# Os06g0232200 Os06g0232200 protein, Oryza sativa

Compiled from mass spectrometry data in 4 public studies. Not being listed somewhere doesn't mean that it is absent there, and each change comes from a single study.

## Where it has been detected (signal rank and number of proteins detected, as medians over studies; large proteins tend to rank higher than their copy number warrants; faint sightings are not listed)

• leaf; no. 880 of 8200 (2 studies, 520 to 1200)
• seedling; no. 720 of 4200 (1 study)
• shoot; no. 870 of 4300 (1 study)
• shoot (Oryza sativa with Rhizoctonia solani); no. 920 of 4300 (1 study)